Proteins in human sonicate fluid from removed joint prostheses (rows 1–332 of 997)

Sonicate fluid is obtained by sonicating a prosthetic joint implant removed at revision surgery, which dislodges the material adhering to its surface into a buffer. It is routinely cultured to diagnose periprosthetic joint infection. Here the fluid was digested and analysed directly as a host protein mixture, pooling implants that failed without infection and implants infected with Staphylococcus aureus.

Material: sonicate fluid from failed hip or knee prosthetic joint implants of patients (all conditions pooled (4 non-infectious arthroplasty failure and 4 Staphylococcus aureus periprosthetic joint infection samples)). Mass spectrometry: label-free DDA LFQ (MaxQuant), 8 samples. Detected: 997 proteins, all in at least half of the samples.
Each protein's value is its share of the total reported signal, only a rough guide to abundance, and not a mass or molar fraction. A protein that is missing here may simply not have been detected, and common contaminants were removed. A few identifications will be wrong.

1. Hemoglobin subunit beta (HBB)  22%
2. Hemoglobin subunit alpha (HBA1)  20%
3. Albumin (ALB)  13%
4. Immunoglobulin kappa constant (IGKC)  3.6%
5. Immunoglobulin gamma-1 heavy chain (IGHG1)  3.4%
6. Immunoglobulin lambda constant 2 (IGLC2)  2.1%
7. Haptoglobin (HP)  2.1%
8. Hemoglobin subunit delta (HBD)  2%
9. Alpha-1-antitrypsin (SERPINA1)  1.5%
10. Serotransferrin (TF)  1.4%
11. Immunoglobulin heavy constant gamma 2 (IGHG2)  1.1%
12. Actin, cytoplasmic 1 (ACTB)  1%
13. Immunoglobulin heavy constant alpha 1 (IGHA1)  0.98%
14. Carbonic anhydrase 1 (CA1)  0.68%
15. Peroxiredoxin-2 (PRDX2)  0.58%
16. Neutrophil defensin 3 (DEFA3/DEFA1)  0.55%, detected in 7 of 8
17. Apolipoprotein A-I (APOA1)  0.5%
18. Thymosin beta-4 (TMSB4X)  0.49%
19. Complement C3 (C3)  0.46%
20. Hemopexin (HPX)  0.43%
21. Alpha-2-macroglobulin (A2M)  0.41%
22. Protein S100-A6 (S100A6)  0.37%
23. Fibrinogen alpha chain (FGA)  0.36%
24. Alpha-1-acid glycoprotein 1 (ORM1)  0.32%
25. Carbonic anhydrase 2 (CA2)  0.3%
26. Flavin reductase (NADPH) (BLVRB)  0.29%
27. Alpha-1-antichymotrypsin (SERPINA3)  0.29%
28. Alpha-2-HS-glycoprotein (AHSG)  0.28%
29. Immunoglobulin lambda-1 light chain (IGLL5/IGLC1)  0.27%
30. Protein S100-A8 (S100A8)  0.27%
31. Immunoglobulin kappa variable 2-29 (IGKV2-29/IGKV2D-29/IGKV2D-26)  0.26%
32. Profilin-1 (PFN1)  0.26%
33. Immunoglobulin heavy constant gamma 4 (IGHG4)  0.26%
34. Vitamin D-binding protein (GC)  0.26%
35. Immunoglobulin heavy constant gamma 3 (IGHG3)  0.25%
36. Protein S100-A9 (S100A9)  0.24%
37. Immunoglobulin heavy constant mu (IGHM)  0.24%
38. Fibrinogen gamma chain (FGG)  0.23%
39. Triosephosphate isomerase (TPI1)  0.2%
40. Vimentin (VIM)  0.2%
41. Fibrinogen beta chain (FGB)  0.19%
42. Catalase (CAT)  0.18%
43. Kininogen-1 (KNG1)  0.18%
44. Fatty acid-binding protein, adipocyte (FABP4)  0.17%
45. Ceruloplasmin (CP)  0.16%
46. Immunoglobulin heavy variable 4-34 (IGHV4-34/IGHV4-38-2/IGHV4-30-4/…)  0.16%
47. Ras-related protein Rab-7a (RAB7A)  0.15%
48. Gelsolin (GSN)  0.15%
49. Cofilin-1 (CFL1)  0.15%
50. Immunoglobulin kappa variable 3-20 (IGKV3-20/IGKV3D-20)  0.14%
51. SH3 domain-binding glutamic acid-rich-like protein 3 (SH3BGRL3)  0.14%
52. Immunoglobulin alpha-2 heavy chain (P0DOX2)  0.14%
53. Protein AHNAK2 (AHNAK2)  0.13%
54. Alpha-1B-glycoprotein (A1BG)  0.13%
55. Rho GDP-dissociation inhibitor 2 (ARHGDIB)  0.13%
56. Actin, alpha cardiac muscle 1 (ACTC1/ACTG2/ACTA1/…)  0.12%
57. Plasma protease C1 inhibitor (SERPING1)  0.11%
58. Beta-2-glycoprotein 1 (APOH)  0.11%
59. Immunoglobulin lambda variable 1-47 (IGLV1-47)  0.11%
60. Apolipoprotein A-II (APOA2)  0.11%
61. Cystatin-B (CSTB)  0.11%
62. Zinc-alpha-2-glycoprotein (AZGP1)  0.11%
63. Fructose-bisphosphate aldolase A (ALDOA)  0.11%
64. Neutrophil elastase (ELANE)  0.11%
65. Immunoglobulin kappa light chain (P0DOX7)  0.11%
66. Antithrombin-III (SERPINC1)  0.1%
67. Alpha-enolase (ENO1)  0.1%
68. Collagen alpha-2(I) chain (COL1A2)  0.1%
69. Peptidyl-prolyl cis-trans isomerase A (PPIA)  0.1%
70. Lumican (LUM)  0.099%
71. 14-3-3 protein zeta/delta (YWHAZ)  0.096%
72. Hemoglobin subunit gamma-2 (HBG2/HBG1)  0.095%
73. Complement C4-B (C4B)  0.088%
74. Clusterin (CLU)  0.087%
75. Ubiquitin-ribosomal protein eL40 fusion protein (UBA52/RPS27A/UBB/…)  0.083%
76. Complement factor B (CFB)  0.081%
77. Apolipoprotein A-IV (APOA4)  0.079%
78. Immunoglobulin lambda variable 3-21 (IGLV3-21)  0.078%
79. Inter-alpha-trypsin inhibitor heavy chain H4 (ITIH4)  0.073%
80. Inter-alpha-trypsin inhibitor heavy chain H2 (ITIH2)  0.072%
81. 14-3-3 protein sigma (SFN)  0.072%
82. Plastin-2 (LCP1)  0.071%
83. Pyruvate kinase PKM (PKM)  0.069%
84. Galectin-1 (LGALS1)  0.068%
85. Complement factor H (CFH)  0.067%
86. Glyceraldehyde-3-phosphate dehydrogenase (GAPDH)  0.067%
87. Heat shock cognate 71 kDa protein (HSPA8)  0.066%
88. Plasminogen (PLG)  0.063%
89. Fibronectin (FN1)  0.062%
90. Fatty acid-binding protein 5 (FABP5)  0.062%
91. Leucine-rich alpha-2-glycoprotein (LRG1)  0.061%
92. Histone H4 (H4C1)  0.061%
93. Phosphatidylethanolamine-binding protein 1 (PEBP1)  0.06%
94. Immunoglobulin heavy variable 1-69 (IGHV1-69)  0.06%
95. Parkinson disease protein 7 (PARK7)  0.06%
96. Histone H2B type 1-L (H2BC13/H2BC14/H2BC15/…)  0.059%
97. 14-3-3 protein gamma (YWHAG)  0.058%
98. Collagen alpha-1(I) chain (COL1A1)  0.057%
99. Thymosin beta-10 (TMSB10)  0.057%
100. Peroxiredoxin-1 (PRDX1)  0.056%
101. L-lactate dehydrogenase A chain (LDHA)  0.056%
102. Moesin (MSN)  0.056%
103. Immunoglobulin kappa variable 3-15 (IGKV3-15/IGKV3D-15/IGKV3D-7)  0.056%
104. Inter-alpha-trypsin inhibitor heavy chain H1 (ITIH1)  0.055%
105. Alpha-1-acid glycoprotein 2 (ORM2)  0.055%
106. Protein AMBP (AMBP)  0.054%
107. Coiled-coil domain-containing protein 178 (CCDC178)  0.054%, detected in 7 of 8
108. Glutathione S-transferase P (GSTP1)  0.052%
109. Prelamin-A/C (LMNA)  0.051%
110. Titin (TTN)  0.05%
111. Tropomyosin alpha-4 chain (TPM4)  0.049%
112. Calmodulin-3 (CALM3/CALM2/CALM1)  0.049%
113. Macrophage-capping protein (CAPG)  0.049%
114. Superoxide dismutase [Cu-Zn] (SOD1)  0.049%
115. Immunoglobulin lambda variable 3-25 (IGLV3-25)  0.049%
116. Myosin-7 (MYH7)  0.048%, detected in 7 of 8
117. Immunoglobulin lambda variable 3-10 (IGLV3-10)  0.048%
118. Transaldolase (TALDO1)  0.048%
119. Protein S100-A11 (S100A11)  0.048%
120. 14-3-3 protein beta/alpha (YWHAB)  0.047%
121. Ferritin light chain (FTL)  0.047%
122. Phosphoglycerate kinase 1 (PGK1)  0.047%
123. Apolipoprotein D (APOD)  0.046%
124. Histone H2A type 1-J (H2AC14/H2AC12/H2AJ/…)  0.046%
125. Cathepsin D (CTSD)  0.046%
126. Immunoglobulin lambda variable 3-19 (IGLV3-19)  0.045%
127. Elongation factor 1-alpha 1 (EEF1A1/EEF1A1P5/EEF1A2)  0.044%
128. Immunoglobulin J chain (JCHAIN)  0.043%
129. Histone H1.2 (H1-2)  0.043%
130. Afamin (AFM)  0.043%
131. L-lactate dehydrogenase B chain (LDHB)  0.041%
132. Kinectin (KTN1)  0.041%, detected in 7 of 8
133. Tyrosine-protein phosphatase non-receptor type substrate 1 (SIRPA/SIRPB1)  0.04%
134. Vitronectin (VTN)  0.039%
135. Heat shock 70 kDa protein 1B (HSPA1B/HSPA1A)  0.039%
136. Retinol-binding protein 4 (RBP4)  0.039%
137. Peptidyl-prolyl cis-trans isomerase FKBP1A (FKBP1A)  0.038%
138. Glutathione S-transferase omega-1 (GSTO1)  0.038%
139. Complement component C9 (C9)  0.037%
140. Myristoylated alanine-rich C-kinase substrate (MARCKS)  0.037%
141. Thioredoxin (TXN)  0.037%
142. Immunoglobulin heavy variable 1-18 (IGHV1-18)  0.037%
143. Phosphoglycerate mutase 1 (PGAM1)  0.037%
144. Bisphosphoglycerate mutase (BPGM)  0.036%
145. Histone H1.5 (H1-5)  0.036%
146. Prothymosin alpha (PTMA)  0.035%
147. Adapter SH3BGRL (SH3BGRL)  0.034%
148. Neuroblast differentiation-associated protein AHNAK (AHNAK)  0.033%
149. Isocitrate dehydrogenase [NADP] cytoplasmic (IDH1)  0.033%
150. Nucleoside diphosphate kinase B (NME2/NME2P1)  0.033%
151. Methanethiol oxidase (SELENBP1)  0.033%
152. Corticosteroid-binding globulin (SERPINA6)  0.032%
153. GTP-binding nuclear protein Ran (RAN)  0.032%
154. Angiotensinogen (AGT)  0.032%
155. Transketolase (TKT)  0.031%
156. Transthyretin (TTR)  0.031%
157. Acyl-CoA-binding protein (DBI)  0.029%
158. Adenylyl cyclase-associated protein 1 (CAP1)  0.029%
159. Histone H3.3 (H3-3A)  0.029%
160. Filamin-A (FLNA)  0.028%
161. Spectrin alpha chain, erythrocytic 1 (SPTA1)  0.028%
162. Tubulin alpha-1B chain (TUBA1B/TUBA4A)  0.028%
163. Immunoglobulin heavy variable 3-15 (IGHV3-15)  0.028%
164. Complement component C7 (C7)  0.028%
165. Malate dehydrogenase, cytoplasmic (MDH1)  0.028%
166. Alpha-actinin-1 (ACTN1)  0.028%
167. Immunoglobulin kappa variable 3-11 (IGKV3-11/IGKV3D-11)  0.028%
168. Ferritin heavy chain (FTH1)  0.026%
169. 14-3-3 protein epsilon (YWHAE)  0.026%
170. Prosaposin (PSAP)  0.025%
171. Aldo-keto reductase family 1 member A1 (AKR1A1)  0.025%
172. Myosin light polypeptide 6 (MYL6)  0.025%
173. Fructose-1,6-bisphosphatase 1 (FBP1)  0.024%
174. Apolipoprotein C-III (APOC3)  0.024%, detected in 7 of 8
175. Rho GDP-dissociation inhibitor 1 (ARHGDIA)  0.024%
176. Complement factor I (CFI)  0.023%
177. Peroxiredoxin-6 (PRDX6)  0.023%
178. Fructose-bisphosphate aldolase C (ALDOC)  0.023%
179. Coactosin-like protein (COTL1)  0.023%
180. Alpha-crystallin B chain (CRYAB)  0.023%, detected in 7 of 8
181. Cathepsin G (CTSG)  0.023%
182. Beta-2-microglobulin (B2M)  0.022%
183. Heat shock protein beta-1 (HSPB1)  0.022%
184. Complement C5 (C5)  0.022%
185. NPC intracellular cholesterol transporter 2 (NPC2)  0.022%
186. Superoxide dismutase [Mn], mitochondrial (SOD2)  0.022%
187. CD5 antigen-like (CD5L)  0.022%
188. Lysozyme C (LYZ)  0.022%
189. Cartilage oligomeric matrix protein (COMP)  0.022%
190. Delta-aminolevulinic acid dehydratase (ALAD)  0.022%
191. Alpha-synuclein (SNCA)  0.021%
192. Alpha-soluble NSF attachment protein (NAPA)  0.021%
193. Alpha-2-antiplasmin (SERPINF2)  0.021%
194. Immunoglobulin heavy variable 3-7 (IGHV3-7/IGHV3-21/IGHV3-48/…)  0.021%
195. Histidine-rich glycoprotein (HRG)  0.021%
196. Transgelin-2 (TAGLN2)  0.021%
197. Immunoglobulin kappa variable 2-24 (IGKV2-24)  0.02%, detected in 7 of 8
198. Cathepsin B (CTSB)  0.02%
199. Glutamine synthetase (GLUL)  0.02%
200. Glucose-6-phosphate isomerase (GPI)  0.02%
201. Carbonic anhydrase 3 (CA3)  0.02%
202. Immunoglobulin delta heavy chain (IGHD)  0.02%
203. Immunoglobulin heavy variable 3-33 (IGHV3-33/IGHV3-30-3/IGHV3-66/…)  0.019%
204. 14-3-3 protein theta (YWHAQ)  0.019%
205. Coronin-1A (CORO1A)  0.019%
206. Galectin-3 (LGALS3)  0.019%
207. Nuclear transport factor 2 (NUTF2)  0.019%
208. Heparin cofactor 2 (SERPIND1)  0.019%
209. Transmembrane glycoprotein NMB (GPNMB)  0.019%
210. Protein disulfide-isomerase A3 (PDIA3)  0.019%
211. Aldo-keto reductase family 1 member B1 (AKR1B1)  0.019%
212. Serum paraoxonase/arylesterase 1 (PON1)  0.019%
213. Aldehyde dehydrogenase 1A1 (ALDH1A1)  0.018%
214. Macrophage migration inhibitory factor (MIF)  0.018%
215. Apolipoprotein E (APOE)  0.018%
216. Adenosylhomocysteinase (AHCY)  0.018%
217. Chloride intracellular channel protein 1 (CLIC1)  0.017%
218. Rab GDP dissociation inhibitor beta (GDI2)  0.017%
219. Elongation factor 2 (EEF2)  0.017%
220. Vinculin (VCL)  0.017%
221. Leukotriene A-4 hydrolase (LTA4H)  0.017%
222. Proteoglycan 4 (PRG4)  0.017%
223. Alpha-actinin-4 (ACTN4)  0.017%
224. Pigment epithelium-derived factor (SERPINF1)  0.017%
225. Transgelin (TAGLN)  0.017%
226. Tropomyosin alpha-3 chain (TPM3)  0.017%
227. Prothrombin (F2)  0.016%
228. Myeloperoxidase (MPO)  0.016%
229. Protein disulfide-isomerase (P4HB)  0.016%
230. Cathepsin S (CTSS)  0.016%
231. 14-3-3 protein eta (YWHAH)  0.016%
232. 6-phosphogluconate dehydrogenase, decarboxylating (PGD)  0.016%
233. Heat shock protein HSP 90-alpha (HSP90AA1)  0.016%
234. 14 kDa phosphohistidine phosphatase (PHPT1)  0.016%
235. Serum amyloid P-component (APCS)  0.015%
236. C4b-binding protein alpha chain (C4BPA)  0.015%
237. Cartilage intermediate layer protein 1 (CILP)  0.015%
238. Plasma kallikrein (KLKB1)  0.015%
239. Small ubiquitin-related modifier 2 (SUMO2/SUMO4/SUMO3)  0.015%
240. Perilipin-1 (PLIN1)  0.015%
241. Dihydropyrimidinase-related protein 2 (DPYSL2)  0.015%
242. Immunoglobulin lambda variable 8-61 (IGLV8-61)  0.015%
243. Myoglobin (MB)  0.015%, detected in 5 of 8
244. F-actin-capping protein subunit alpha-1 (CAPZA1)  0.015%
245. Band 3 anion transport protein (SLC4A1)  0.015%
246. Immunoglobulin heavy variable 4-4 (IGHV4-4)  0.014%
247. Calreticulin (CALR)  0.014%
248. Apolipoprotein B-100 (APOB)  0.014%
249. Immunoglobulin heavy variable 4-28 (IGHV4-28)  0.014%, detected in 7 of 8
250. Proteasome subunit alpha type-6 (PSMA6)  0.014%
251. Peroxiredoxin-5, mitochondrial (PRDX5)  0.014%
252. Ribonuclease inhibitor (RNH1)  0.014%
253. Lymphocyte-specific protein 1 (LSP1)  0.014%
254. Thymidine phosphorylase (TYMP)  0.014%
255. Periostin (POSTN)  0.014%
256. Protein S100-A4 (S100A4)  0.014%
257. Ras-related protein Rap-1b (RAP1B/RAP1A/RAP1BL)  0.013%
258. Tubulin beta-4B chain (TUBB4B/TUBB4A)  0.013%
259. Immunoglobulin heavy variable 3-43D (IGHV3-43D/IGHV3-9)  0.013%
260. Proteasome subunit alpha type-5 (PSMA5)  0.013%
261. Annexin A2 (ANXA2/ANXA2P2)  0.013%
262. Heat shock protein HSP 90-beta (HSP90AB1)  0.013%
263. Leukocyte elastase inhibitor (SERPINB1)  0.013%
264. Complement factor H-related protein 1 (CFHR1)  0.013%
265. Haptoglobin-related protein (HPR)  0.013%
266. Lactotransferrin (LTF)  0.013%
267. Inter-alpha-trypsin inhibitor heavy chain H3 (ITIH3)  0.013%
268. Heterogeneous nuclear ribonucleoprotein A1 (HNRNPA1)  0.013%
269. Brain acid soluble protein 1 (BASP1)  0.013%
270. Neutrophil gelatinase-associated lipocalin (LCN2)  0.012%
271. Immunoglobulin heavy variable 5-51 (IGHV5-51)  0.012%
272. Cathepsin Z (CTSZ)  0.012%
273. Proteasome subunit beta type-4 (PSMB4)  0.012%
274. Tubulin beta chain (TUBB/TUBB2B)  0.012%
275. Immunoglobulin kappa variable 4-1 (IGKV4-1)  0.012%
276. Collagen alpha-1(III) chain (COL3A1)  0.012%
277. Protein S100-P (S100P)  0.012%, detected in 4 of 8
278. Serine/threonine-protein phosphatase CPPED1 (CPPED1)  0.012%
279. Immunoglobulin heavy variable 6-1 (IGHV6-1)  0.012%
280. 6-phosphogluconolactonase (PGLS)  0.011%
281. Complement C2 (C2)  0.011%
282. Complement C1q subcomponent subunit C (C1QC)  0.011%
283. Apolipoprotein L1 (APOL1)  0.011%
284. Scavenger receptor cysteine-rich type 1 protein M130 (CD163)  0.011%
285. Complement component C6 (C6)  0.011%
286. Complement C1s subcomponent (C1S)  0.011%
287. WD repeat-containing protein 1 (WDR1)  0.011%
288. Actin-related protein 2/3 complex subunit 1B (ARPC1B)  0.011%
289. Coagulation factor XII (F12)  0.011%
290. Fatty acid-binding protein, heart (FABP3)  0.011%
291. Actin-related protein 2/3 complex subunit 5 (ARPC5)  0.01%, detected in 7 of 8
292. Myosin-9 (MYH9)  0.01%
293. T-complex protein 1 subunit gamma (CCT3)  0.01%
294. LIM and SH3 domain protein 1 (LASP1)  0.01%
295. D-dopachrome decarboxylase (DDT/DDTL)  0.01%
296. Fascin (FSCN1)  0.01%
297. Transforming growth factor-beta-induced protein ig-h3 (TGFBI)  0.01%
298. Malate dehydrogenase, mitochondrial (MDH2)  0.01%
299. Cell division control protein 42 homolog (CDC42)  0.01%
300. Cytosolic non-specific dipeptidase (CNDP2)  0.01%
301. Ubiquitin-like modifier-activating enzyme 1 (UBA1)  0.01%
302. Immunoglobulin kappa variable 1-33 (IGKV1-33/IGKV1D-33)  0.01%
303. Purine nucleoside phosphorylase (PNP)  0.01%
304. Phosphoglucomutase-1 (PGM1)  0.0099%
305. Immunoglobulin heavy variable 3-72 (IGHV3-72)  0.0099%
306. Ras-related C3 botulinum toxin substrate 2 (RAC2)  0.0099%
307. Immunoglobulin lambda variable 1-51 (IGLV1-51)  0.0097%
308. Elongation factor 1-delta (EEF1D)  0.0096%
309. Endoplasmic reticulum chaperone BiP (HSPA5)  0.0096%
310. CD44 antigen (CD44)  0.0095%
311. Hydroxyacylglutathione hydrolase, mitochondrial (HAGH)  0.0094%
312. Cytosol aminopeptidase (LAP3)  0.0094%
313. Tetranectin (CLEC3B)  0.0093%
314. Monocyte differentiation antigen CD14 (CD14)  0.0093%
315. Talin-1 (TLN1)  0.0092%
316. Ubiquitin-like protein NEDD8 (NEDD8)  0.0092%
317. Small ribosomal subunit protein uS2 (RPSA)  0.0092%
318. Myeloid-derived growth factor (MYDGF)  0.009%
319. Attractin (ATRN)  0.009%
320. N-acetylmuramoyl-L-alanine amidase (PGLYRP2)  0.009%
321. Dipeptidyl peptidase 3 (DPP3)  0.0089%
322. Proteasome subunit beta type-6 (PSMB6)  0.0089%
323. Ubiquitin-conjugating enzyme E2 N (UBE2N/UBE2NL)  0.0089%
324. Immunoglobulin heavy variable 3-74 (IGHV3-74)  0.0089%
325. Calpastatin (CAST)  0.0088%
326. Cartilage acidic protein 1 (CRTAC1)  0.0088%
327. Proteasome subunit beta type-5 (PSMB5)  0.0088%, detected in 7 of 8
328. Nucleophosmin (NPM1)  0.0088%
329. Translationally-controlled tumor protein (TPT1)  0.0088%
330. Galectin-3-binding protein (LGALS3BP)  0.0087%
331. Transforming protein RhoA (RHOA/RHOC)  0.0086%
332. Decorin (DCN)  0.0086%, detected in 7 of 8

Plasma and red-cell proteins lead the list: hemoglobin chains, albumin, immunoglobulins, haptoglobin, transferrin, carbonic anhydrase 1 and peroxiredoxin-2 all reflect blood and exudate around the implant. Neutrophil defensins and the calprotectin subunits S100A8 and S100A9 point to inflammatory cells, which partly reflects the infected cases in the pool. Adipocyte fatty acid-binding protein suggests some periprosthetic fat tissue was carried over.